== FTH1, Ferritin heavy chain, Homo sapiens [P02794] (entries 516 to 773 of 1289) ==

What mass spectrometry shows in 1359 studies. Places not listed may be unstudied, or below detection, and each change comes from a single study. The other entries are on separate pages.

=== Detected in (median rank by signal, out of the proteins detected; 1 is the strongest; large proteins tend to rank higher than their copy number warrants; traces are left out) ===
- internal thoracic artery endothelial cells	#1300 of 3000 (1 study)
- SUIT-2.028 cells	#1000 of 1700 (1 study)
- saliva (microbial community with Homo sapiens)	#910 of 1400 (1 study)
- THP-1 cells (Homo sapiens with Semliki Forest virus)	#1700 of 4900 (1 study)
- oral squamous cell carcinoma tissue	#1000 of 1700 (1 study)
- lung microvascular endothelial cells	#1700 of 4600 (1 study)
- colorectal cancer organoids	#2000 of 6300 (2 studies, 1800 to 2100)
- Ishikawa cells	#1600 of 3900 (1 study)
- HCT116 cells	#1900 of 5700 (24 studies, middle half 1000 to 2700)
- CHLA-266 cells	#1300 of 2700 (1 study)
- glioma stem cells	#2300 of 8500 (2 studies, 280 to 4400)
- 1321N1 cells	#2600 of 11000 (1 study)
- aortic valve	#1600 of 3800 (1 study)
- cancer-associated fibroblasts	#2100 of 6700 (2 studies, 2000 to 2100)
- mammary xenograft tumor (Homo sapiens with Mus musculus)	#2300 of 8100 (1 study)
- N/TERT-1 keratinocytes	#2100 of 6900 (1 study)
- RPE1 cells	#1700 of 4600 (3 studies, 560 to 2200)
- OVCAR-8 cells	#2000 of 6300 (2 studies, 1800 to 2300)
- CFPAC-1 cells	#1200 of 2300 (1 study)
- EOL-1 cells	#2000 of 5900 (1 study)
- THP-1 macrophages	#1800 of 4800 (8 studies, middle half 1000 to 2400)
- DLD-1 cells	#1600 of 3800 (9 studies, middle half 1500 to 1700)
- umbilical vein endothelial cells	#1900 of 5600 (4 studies, 1400 to 2300)
- medulloblastoma	#2300 of 7700 (2 studies, 780 to 3800)
- HT-1080 cells	#1900 of 5000 (3 studies, 240 to 2900)
- hESC-derived organoids	#2200 of 7200 (1 study)
- GP2d cells	#2100 of 6200 (1 study)
- A431/CCKBR cells	#1600 of 3500 (1 study)
- SCC-25 cells	#1500 of 3300 (1 study)
- gastric cancer cell lines	#2300 of 7500 (1 study)
- DU145 cells	#2100 of 6200 (2 studies, 1800 to 2400)
- MDA-MB-468 cells	#2500 of 8800 (2 studies, 2200 to 2800)
- A549 cells	#2100 of 6300 (25 studies, middle half 1500 to 3300)
- SCC61 cells	#1500 of 3300 (1 study)
- myoblasts (Homo sapiens with Zika virus)	#1500 of 3300 (1 study)
- chronic lymphocytic leukemia cells	#1600 of 3600 (2 studies, 920 to 2300)
- stem cell-derived cerebral organoids	#2000 of 5600 (1 study)
- SGBS preadipocytes	#1400 of 2600 (1 study)
- HEL92.1.7 cells	#2000 of 5800 (1 study)
- cardiac microtissue	#1500 of 3300 (1 study)
- Ramos cells	#2000 of 5400 (4 studies, 1100 to 2500)
- U2OS cells	#2200 of 6400 (13 studies, middle half 1900 to 2700)
- UM-UC-3 cells	#2000 of 5200 (1 study)
- ACHN cells	#1600 of 3400 (1 study)
- tumor	#2200 of 6200 (1 study)
- SNU-C5 cells (Homo sapiens with Escherichia coli)	#2600 of 9100 (1 study)
- peripheral blood mononuclear cells	#2200 of 6300 (3 studies, 390 to 3600)
- PL45 cells	#1400 of 2500 (1 study)
- A549 cells (Homo sapiens with Severe acute respiratory syndrome coronavirus 2)	#1900 of 4500 (3 studies, 850 to 3100)
- brain organoids (Homo sapiens with Oropouche virus)	#2000 of 5200 (1 study)
- dermal microvascular endothelial cells	#2300 of 6700 (2 studies, 2100 to 2400)
- HPAC cells	#2200 of 6100 (1 study)
- HSC-6 cells	#1600 of 3200 (1 study)
- VCaP cells	#2200 of 6300 (2 studies, 2100 to 2300)
- hTERT RPE-1 cells	#2400 of 7100 (3 studies, 1400 to 2800)
- neural stem cells	#2600 of 8400 (2 studies, 1900 to 3200)
- OCI-AML3 cells	#2000 of 5100 (2 studies, 1300 to 2700)
- NCI-H838 cells	#1600 of 3100 (1 study)
- HEL cells	#2100 of 5500 (1 study)
- SK-MEL-2 cells	#2300 of 6600 (1 study)
- HBEC3-KT cells	#1900 of 4600 (1 study)
- MKL-1 cells (Homo sapiens with Merkel cell polyomavirus)	#1800 of 3900 (1 study)
- pancreatic duct-like organoids	#2100 of 5200 (2 studies, 1300 to 2900)
- SCC13 cells	#1900 of 4400 (1 study)
- CaOV3 cells	#2100 of 5000 (1 study)
- podocytes	#1500 of 2700 (2 studies, 1200 to 1800)
- SNU-C5 cells	#2600 of 8000 (1 study)
- AMO-1 cells	#2100 of 5300 (1 study)
- MV4-11 cells	#2400 of 6700 (4 studies, 570 to 2700)
- HEK293T cells	#2200 of 5700 (30 studies, middle half 1500 to 3100)
- HPAF-II cells	#1500 of 2700 (3 studies, 610 to 2000)
- OVCAR-3 cells	#2700 of 8700 (2 studies, 2500 to 2900)
- SK-MEL-28 cells	#3100 of 11000 (1 study)
- LS174T cells	#2000 of 4700 (2 studies, 1500 to 2600)
- UT-7 cells	#2300 of 5900 (1 study)
- JHOC-5 cells	#2500 of 6900 (2 studies, 1700 to 3300)
- HT-29 cells	#2800 of 9100 (3 studies, 2200 to 3400)
- H226 cells	#1700 of 3100 (1 study)
- HEK293T cells (Homo sapiens with Severe acute respiratory syndrome coronavirus 2)	#2200 of 5200 (1 study)
- CD4+ T cells	#2200 of 5200 (4 studies, 1100 to 3300)
- BE(2)-C cells	#2600 of 7400 (1 study)
- SW480 and SW620 cells	#1800 of 3700 (1 study)
- H1299 cells	#2600 of 7500 (2 studies, 1700 to 3600)
- 92-1 cells	#1600 of 2900 (1 study)
- LX-2 cells	#2600 of 7300 (2 studies, 2500 to 2600)
- HFFF-TERT fibroblasts (Homo sapiens with Human betaherpesvirus 5)	#2500 of 7000 (2 studies, 1600 to 3500)
- T24 cells	#2000 of 4400 (4 studies, 1500 to 2600)
- mesenchymal stem cells	#2200 of 5100 (4 studies, 640 to 3700)
- EGI-1 cells	#2300 of 5800 (1 study)
- frontal lobe	#1700 of 3000 (1 study)
- PEO1 cells	#2400 of 6300 (1 study)
- urothelial cells (Homo sapiens with BK polyomavirus)	#2700 of 7500 (1 study)
- OCI-AML5 cells	#2400 of 5900 (1 study)
- A549-hACE2 cells (Homo sapiens with Severe acute respiratory syndrome coronavirus 2)	#2600 of 6700 (1 study)
- H1975 cells	#1700 of 3000 (1 study)
- A549-hACE2 cells	#2600 of 6700 (1 study)
- TT cells	#2800 of 8100 (1 study)
- meibomian gland carcinoma cells	#1900 of 3800 (1 study)
- Jurkat cells	#2600 of 6800 (11 studies, middle half 1200 to 3300)
- CD4+CCR6+ T cells	#2200 of 5000 (1 study)
- A549-ACE2 cells (Homo sapiens with Severe acute respiratory syndrome coronavirus 2)	#2400 of 5700 (3 studies, 850 to 4300)
- 293T cells (Homo sapiens with Severe acute respiratory syndrome coronavirus 2)	#2800 of 7600 (1 study)
- olfactory neuroepithelial cells	#1700 of 2900 (1 study)
- SH-SY5Y cells	#2800 of 7500 (12 studies, middle half 1800 to 4000)
- 293T cells	#2300 of 5400 (2 studies, 2100 to 2600)
- NALM-6 cells	#2900 of 8100 (1 study)
- dentate gyrus	#2200 of 4900 (1 study)
- VM-Cub-1 cells	#1600 of 2400 (1 study)
- PLB-985 cells	#2500 of 5900 (1 study)
- THP-1 cells	#2400 of 5600 (8 studies, middle half 1700 to 2700)
- differentiated neural progenitor cells	#2500 of 5900 (1 study)
- Mono-Mac-6 cells	#2500 of 6000 (1 study)
- B cells	#1700 of 2900 (3 studies, 1000 to 3900)
- ReN-derived astrocytes	#1600 of 2300 (1 study)
- SW48 cells	#1900 of 3400 (1 study)
- RS4;11 cells	#2500 of 5800 (1 study)
- HEK293 cells	#2800 of 7100 (30 studies, middle half 1800 to 3400)
- KG-1 cells	#2500 of 6000 (1 study)
- KM12C cells	#2700 of 6800 (1 study)
- SW1463 cells	#3100 of 8600 (1 study)
- alveolar type 2 epithelial cells	#1700 of 2600 (1 study)
- urothelial cells	#2900 of 7500 (1 study)
- MRC-5 cells	#2300 of 4700 (2 studies, 1500 to 3100)
- 1BR3-hTERT cells	#2900 of 7400 (1 study)
- GSC456 glioblastoma stem cells	#2800 of 7000 (1 study)
- OE19 cells	#1900 of 3200 (1 study)
- HFFF2 cells	#2800 of 6700 (1 study)
- mesangial cells	#2800 of 6800 (1 study)
- dental plaque (microbial community with Homo sapiens)	#1700 of 2500 (1 study)
- HUVEC-CS cells	#2600 of 5900 (1 study)
- epidermis of skin equivalent	#2100 of 3700 (1 study)
- Huh7 cells (Homo sapiens with SARS coronavirus)	#2800 of 6500 (1 study)
- KM12SM cells	#2800 of 6700 (1 study)
- BeWo b30 cells	#2200 of 4000 (1 study)
- pancreatic cancer cells	#2700 of 6300 (3 studies, 2300 to 2900)
- differentiated neurons	#2000 of 3200 (1 study)
- SIG-M5 cells	#2700 of 5800 (1 study)
- peripheral blood leukocytes	#2200 of 4100 (1 study)
- Calu-3 cells (Homo sapiens with Severe acute respiratory syndrome coronavirus 2)	#3000 of 7400 (3 studies, 2800 to 4200)
- Capan-2 cells	#2500 of 4900 (1 study)
- ML-2 cells	#2700 of 5800 (1 study)
- HSB-2 cells	#2000 of 3300 (1 study)
- regulatory T cells	#2000 of 3100 (1 study)
- NB1 cells	#3200 of 8300 (2 studies, 2400 to 4100)
- MEL202 R625G-DEG cells	#3200 of 7900 (1 study)
- cultured cancer cells	#3300 of 8300 (1 study)
- SK-N-BE(2)-C cells	#2500 of 4700 (1 study)
- Caco-2 cells	#3000 of 7100 (2 studies, 2400 to 3700)
- iPSC-derived neural cells	#3300 of 8300 (1 study)
- fibroblasts (Homo sapiens with Murine respirovirus)	#3100 of 7300 (1 study)
- parietal cortex	#2200 of 3700 (1 study)
- MOLM-13 cells	#3200 of 7600 (2 studies, 2900 to 3400)
- skin organoid epidermis	#3000 of 7100 (1 study)
- fibroblasts (Homo sapiens with human cytomegalovirus)	#2900 of 6600 (1 study)
- MM6 cells	#2800 of 5900 (1 study)
- PL-21 cells	#2800 of 5700 (1 study)
- iPSC-derived neurons	#3000 of 6600 (5 studies, 750 to 4600)
- MFM223 and MDA-MB-231 cells	#3100 of 6900 (1 study)
- monocyte-derived mature dendritic cells	#2300 of 3900 (1 study)
- RERF-LC-KJ cells	#2100 of 3300 (1 study)
- HCCLM3 cells	#2900 of 5800 (1 study)
- A673 cells	#3000 of 6300 (1 study)
- low-density neutrophils	#2200 of 3200 (1 study)
- KM12 cells	#2500 of 4300 (1 study)
- mature monocyte-derived dendritic cells (Homo sapiens with human herpesvirus 2)	#2300 of 3800 (1 study)
- JeKo-1 cells	#2800 of 5500 (1 study)
- ABC-1 cells	#2200 of 3300 (1 study)
- AsPC-1 cells	#2400 of 4000 (3 studies, 1700 to 2600)
- anterior lens capsule	#2800 of 5500 (1 study)
- mature monocyte-derived dendritic cells	#2400 of 3800 (1 study)
- monocyte-derived mature dendritic cells (Homo sapiens with Human alphaherpesvirus 2)	#2400 of 3900 (1 study)
- KYSE-270 cells	#3500 of 8300 (1 study)
- A549 cells (Homo sapiens with Simian adenovirus Y25 with Severe acute respiratory syndrome coronavirus 2)	#3100 of 6400 (1 study)
- HFFF-TERT fibroblasts	#3200 of 6900 (2 studies, 2600 to 3900)
- neuroepithelial stem cells	#2200 of 3200 (1 study)
- BT-20 cells	#3100 of 6000 (2 studies, 2000 to 4100)
- LM2 cells	#3400 of 7400 (1 study)
- A-498 cells	#2900 of 5300 (2 studies, 1400 to 4400)
- MelJuSo cells	#2800 of 5000 (2 studies, 1400 to 4300)
- monocyte-derived mature dendritic cells (Homo sapiens with Human alphaherpesvirus 1)	#2500 of 3900 (1 study)
- aortic smooth muscle cells	#2900 of 5300 (1 study)
- trophoblast stem cells	#2900 of 5200 (2 studies, 2000 to 3900)
- trophectoderm-like cells	#3800 of 8600 (1 study)
- stratum corneum	#2400 of 3500 (1 study)
- lymphoma cell lines	#3900 of 9100 (1 study)
- MRC-5 cells (Homo sapiens with Simian adenovirus Y25 with Severe acute respiratory syndrome coronavirus 2)	#3100 of 5900 (1 study)
- HMC3 cells	#3600 of 8100 (2 studies, 2100 to 5200)
- MM.1S cells	#3200 of 6400 (4 studies, 1500 to 5100)
- SKM-1 cells	#3200 of 6000 (1 study)
- ovarian clear cell carcinoma cells	#3200 of 6100 (1 study)
- Flp-In 293 cells	#3600 of 7700 (1 study)
- mature monocyte-derived dendritic cells (Homo sapiens with human herpesvirus 1)	#2500 of 3800 (1 study)
- SU.86.86 cells	#3700 of 7900 (1 study)
- A2780 cells	#3600 of 7300 (3 studies, 930 to 4300)
- RKO cells	#3500 of 7100 (4 studies, 2200 to 4900)
- temporal lobe	#2600 of 3800 (1 study)
- dental pulp stem cells	#2800 of 4400 (1 study)
- Calu-3 cells	#3600 of 7400 (2 studies, 3100 to 4200)
- intermediate monocytes	#2700 of 4100 (1 study)
- U-937 cells	#3200 of 5800 (3 studies, 2200 to 3500)
- HFFF-TERT fibroblasts (Homo sapiens with Vaccinia virus)	#3600 of 6900 (2 studies, 2900 to 4300)
- giant cell tumor of bone cells	#3600 of 7000 (1 study)
- TIG-3 cells	#3500 of 6700 (1 study)
- A549 cells (Homo sapiens with Human adenovirus C serotype 5)	#3200 of 5600 (1 study)
- OPM-2 cells	#3900 of 8100 (1 study)
- KMS-34 cells	#3000 of 4700 (1 study)
- Kasumi-1 cells	#3300 of 5900 (1 study)
- HMy2.C1R cells	#3800 of 7700 (1 study)
- iPSC-derived cortical neurons	#3200 of 5500 (2 studies, 2900 to 3600)
- BT-474 cells	#3400 of 6100 (3 studies, 2800 to 3800)
- LP-1 cells	#4000 of 8100 (1 study)
- dermal lymphatic endothelial cells	#3000 of 4600 (1 study)
- ME-1 cells	#3400 of 5800 (1 study)
- KBM-7 cells	#3900 of 7500 (1 study)
- RPMI-8226 cells	#3600 of 6200 (2 studies, 2300 to 4800)
- embryoid bodies	#3100 of 4700 (1 study)
- jejunal enteroids	#3700 of 6700 (1 study)
- OCI-Ly1 cells	#4100 of 7900 (1 study)
- Caco-2 cells (Homo sapiens with Severe acute respiratory syndrome coronavirus 2)	#3600 of 6100 (2 studies, 3400 to 3800)
- NCI-H929 cells	#4300 of 8500 (1 study)
- K029A cells	#3800 of 6600 (1 study)
- OVSAHO cells	#3300 of 5000 (1 study)
- enteroids	#3700 of 6300 (1 study)
- HFFF-TERT fibroblasts (Homo sapiens with human cytomegalovirus)	#3600 of 5800 (1 study)
- SK-MEL-239 cells	#3200 of 4700 (1 study)
- Huh7 cells (Homo sapiens with MERS coronavirus)	#3900 of 6900 (1 study)
- osteosarcoma cells	#4000 of 7100 (1 study)
- OV81.2 cells	#4000 of 7200 (1 study)
- DKFZ-BT40 cells	#3600 of 5600 (1 study)
- intestinal epithelial cell monolayers	#3700 of 5500 (1 study)
- iPSC-derived dopaminergic neurons	#4700 of 8800 (1 study)
- cultured breast cell line	#4200 of 6900 (1 study)
- SCaBER cells	#3700 of 5400 (1 study)
- HaCaT cells (Homo sapiens with Human alphaherpesvirus 1)	#3900 of 5800 (1 study)
- BJ-5ta cells	#4100 of 6400 (1 study)
- MCF7 and T47D cells	#4500 of 7400 (1 study)
- PSN1 cells	#4900 of 8900 (1 study)
- OCI-AML2 cells	#4200 of 6100 (1 study)
- CD34+ hematopoietic stem/progenitor cells	#4600 of 7000 (1 study)
- HFFF2 cells (Homo sapiens with Human betaherpesvirus 5)	#4600 of 6800 (1 study)
- HEK293 Flp-In cells	#5300 of 8400 (1 study)
- THP-1 macrophages (Homo sapiens with Vaccinia virus)	#5000 of 7200 (1 study)

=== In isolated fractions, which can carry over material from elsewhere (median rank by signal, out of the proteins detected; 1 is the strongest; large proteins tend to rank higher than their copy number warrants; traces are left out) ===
- cingulate gyrus, sarkosyl-insoluble fraction	#1 of 1100 (1 study)
- frontal cortex, sarkosyl-insoluble fraction	#4 of 1400 (2 studies, 1 to 7)
- A549 cells, late endosomes (Homo sapiens with Influenza A virus)	#10 of 7200 (1 study)
- cerebral cortex, sarkosyl-insoluble fraction	#6 of 1800 (1 study)
- brain, sarkosyl-insoluble fraction	#7 of 2500 (1 study)
- middle frontal gyrus, membranes	#9 of 1700 (1 study)
- engineered vascular tissue, soluble extract	#33 of 8100 (1 study)
- brain white matter, myelin	#33 of 4600 (1 study)
- frontal cortex, aggregate-depleted supernatant	#21 of 1500 (1 study)
- lung, extracellular vesicles	#28 of 1800 (1 study)
- A549 cells, early endosomes (Homo sapiens with Influenza A virus)	#67 of 7400 (1 study)
- ARPE-19 cells, extracellular vesicles	#34 of 1700 (1 study)
- LNCaP cells, extracellular vesicles	#53 of 3800 (1 study)
- breast adipose tissue, extracellular vesicles	#43 of 2300 (1 study)
- substantia nigra, neuromelanin granules	#42 of 1800 (1 study)
- liver, microsomes	#76 of 3800 (1 study)